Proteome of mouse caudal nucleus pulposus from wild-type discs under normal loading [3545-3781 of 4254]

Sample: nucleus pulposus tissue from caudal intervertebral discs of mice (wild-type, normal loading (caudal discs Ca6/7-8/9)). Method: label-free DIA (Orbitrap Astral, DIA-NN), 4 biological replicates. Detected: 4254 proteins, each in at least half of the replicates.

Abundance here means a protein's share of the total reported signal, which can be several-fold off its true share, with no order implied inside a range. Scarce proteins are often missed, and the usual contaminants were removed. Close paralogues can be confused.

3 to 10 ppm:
gene	accession
Abca7	Q91V24
Abcc5	Q9R1X5
Abcd4	O89016
Actn3	O88990
Actr8	Q8R2S9
Adh1	P00329
Ado	Q6PDY2
Afap1l2	Q5DTU0
Aldh4a1	Q8CHT0
Amacr	O09174
Anapc5	Q8BTZ4
Ang	P21570
Ank3	G5E8K5
Ankhd1	E9PUR0
Ap5z1	Q3U829
Apip	Q9WVQ5
Apoh	Q01339
Arl6	O88848
Armcx3	Q8BHS6
Atg9a	Q68FE2
Atp1a2	Q6PIE5
Atp2a1	Q8R429
Avl9	Q80U56
Bag1	Q60739
Bbx	Q8VBW5
C1rl	Q3UZ09
C1s1	Q8CG14
C2	P21180
C2cd2l	Q80X80
Ca14	Q9WVT6
Capn7	Q9R1S8
Carm1	Q9WVG6
Casp3	P70677
Casp8	O89110
Ccdc88a	Q5SNZ0
Ccn1	P18406
Ccn2	P29268
Ccny	Q8BGU5
Cdan1	Q8CC12
Cdc42bpg	Q80UW5
Cdk2	P97377
Cdkn2aip	Q8BI72
Cenpe	Q6RT24
Cfb	P04186
Chi3l1	Q61362
Chid1	Q922Q9
Chmp2b	Q8BJF9
Cilp	Q66K08
Ckap4	Q8BMK4
Clip1	Q922J3
Cmpk2	Q3U5Q7
Cnmd	Q9Z1F6
Cnst	Q8CBC4
Creld2	Q9CYA0
Ctr9	Q62018
Ctsf	Q9R013
Ctsh	P49935
Ddx18	Q8K363
Ddx19b	Q8BZY3
Dennd4b	Q3U1Y4
Dhx16	G3X8X0
Dhx32	Q8BZS9
Dip2a	Q8BWT5
Dnah2	P0C6F1
Dnmt1	P13864
Dock1	Q8BUR4
Dvl1	P51141
Ehhadh	Q9DBM2
Eif1a/Eif1ax	Q60872
Eif2d	Q61211
Elmod2	Q8BGF6
Elp4	Q9ER73
Enpp1	P06802
Entpd1	P55772
Epb41	P48193
Fam221a	Q8C790
Fam241a	Q9CZL2
Farp2	Q91VS8
Fbxo42	Q6PDJ6
Fibp	Q9JI19
Fig4	Q91WF7
Fis1	Q9CQ92
Fscn1	Q61553
Fsd1l	Q8BYN5
Gabarapl2	P60521
Galnt1	O08912
Gbp7	Q91Z40
Gga2	Q6P5E6
Ghdc	Q99J23
Glul	P15105
Gpatch8	A2A6A1
Gramd4	Q8CB44
Gtf2i	Q9ESZ8
Gtf3c1	Q8K284
H2az1/H2az2	P0C0S6
Higd1a	Q9JLR9
Hook3	Q8BUK6
Hp	Q61646
Igf2bp2	Q5SF07
Ighm	P01872
Il13ra1	O09030
Il6st	Q00560
Irs1	P35569
Itfg2	Q91WI7
Itm2a	Q61500
Kctd14	A0A0U1RNG7
Kctd9	Q80UN1
Kdelr1/Kdelr2	Q99JH8
Khnyn	Q80U38
Larp4	Q8BWW4
Lipa	Q9Z0M5
Lmbrd1	Q8K0B2
Lrpprc	Q6PB66
Maob	Q8BW75
Map4k2	Q61161
Mcm3ap	Q9WUU9
Mepce	Q8K3A9
Mettl21A	Q9CQL0
Mettl9	Q9EPL4
Mfsd1	Q9DC37
Mgarp	Q8VI64
Mindy4	Q3UQI9
Mmp3	P28862
Mov10	P23249
Mrpl37	Q921S7
Mrps9	Q9D7N3
Mta3	Q924K8
Mug1	P28665
Naa25	Q8BWZ3
Ndrg4	Q8BTG7
Nf1	Q04690
Nfia	Q02780
Nme7	Q9QXL8
Nr2c1	Q505F1
Nrp2	O35375
Ntaq1	Q80WB5
Nudcd2	Q9CQ48
Nudcd3	Q8R1N4
Nudt16l1	Q8VHN8
Nup210	Q9QY81
Pacs2	Q3V3Q7
Pak1ip1	Q9DCE5
Pak3	Q61036
Pbrm1	Q8BSQ9
Pcdhga2	Q91XY6
Pds5a	Q6A026
Pes1	Q9EQ61
Pex11b	Q9Z210
Pgpep1	Q9ESW8
Phip	Q8VDD9
Pigb	Q9JJQ0
Pik3ca	P42337
Pik3r2	O08908
Pip5k1c	O70161
Plekhg3	Q4VAC9
Poglut2	Q9JHP7
Poldip2	Q91VA6
Polr2h	Q923G2
Ppil1	Q9D0W5
Ppil4	Q9CXG3
Ppox	P51175
Ppp1r37	Q8BKR5
Ppp1r3f	Q9JIG4
Pstk	Q8BP74
Pstpip1	P97814
Ptpn2	Q06180
Ptpn6	P29351
R3hcc1	Q8BSI6
Radil	Q69Z89
Rapgef6	A0A5F8MPT3
Rassf2	Q8BMS9
Rbbp5	Q8BX09
Rbbp6	P97868
Rbl2	Q64700
Rbm26	Q6NZN0
Rbm5	Q91YE7
Reck	Q9Z0J1
Rfx1	P48377
Ripk2	P58801
Ripor1	Q68FE6
Rnf130	Q8VEM1
Rnf141	Q99MB7
Rpap1	Q80TE0
Rpl21	O09167
Rpl37	Q9D823
Rps20	P60867
Rsf1	E9PWW9
Rtkn	Q8C6B2
Scml2	B1AVB3
Scp2	P32020
Scpep1	Q920A5
Sdc3	Q64519
Sf3a1	Q8K4Z5
Sh2d4a	Q9D7V1
Sipa1l2	Q80TE4
Smpd4	Q6ZPR5
Snx1	Q9WV80
Snx16	Q8C080
Sos2	Q02384
Srek1	Q8BZX4
Stard13	Q923Q2
Syvn1	Q9DBY1
Tagln	P37804
Tanc2	A2A690
Tap2	P36371
Tapbpl	Q8VD31
Tecpr1	Q80VP0
Tgfb2	P27090
Tia1	P52912
Tle3	Q08122
Tlk2	O55047
Tmem209	Q8BRG8
Tmem231	Q3U284
Tor1b	Q9ER41
Tp53bp1	P70399
Trappc14	Q3UTZ3
Trit1	Q80UN9
Ttc21b	Q0HA38
Ttc7b	E9Q6P5
Tubgcp3	P58854
Tut7	Q5BLK4
Ube3b	Q9ES34
Ulk1	O70405
Ulk3	Q3U3Q1
Use1	Q9CQ56
Usp25	P57080
Usp35	M0QWN7
Wdr81	Q5ND34
Wnk2	Q3UH66
Xab2	Q9DCD2
Ythdf2	Q91YT7
Zc3hav1	Q3UPF5
Zfyve1	Q810J8
Zfyve16	Q80U44
Zmynd8	A2A483
Znf516	Q7TSH3
Zyg11b	Q3UFS0